**Bos taurus TINAGL1, Tubulointerstitial nephritis antigen like 1**

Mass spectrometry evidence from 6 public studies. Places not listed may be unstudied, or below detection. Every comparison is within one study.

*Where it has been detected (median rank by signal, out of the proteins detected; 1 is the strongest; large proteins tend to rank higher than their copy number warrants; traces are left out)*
• myoblasts — rank 1100 of 4800 (1 study)
• anterior pituitary — rank 1400 of 3800 (1 study)
• rumen epithelium — rank 1500 of 3000 (1 study)

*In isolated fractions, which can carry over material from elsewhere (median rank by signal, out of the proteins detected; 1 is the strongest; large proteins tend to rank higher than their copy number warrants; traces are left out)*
• ovarian medulla, decellularized extracellular matrix — rank 23 of 2200 (1 study)
• oviduct, decellularized extracellular matrix — rank 30 of 2500 (1 study)
• ovarian cortex, decellularized extracellular matrix — rank 27 of 1900 (1 study)
• endometrium, decellularized extracellular matrix — rank 31 of 1900 (1 study)
• heart, mitochondria — rank 660 of 3500 (1 study)

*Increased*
• corpus luteum of German Fleckvieh dairy cows; estrous cycle day >18 vs day 13-17 (regression): 12× (n=8)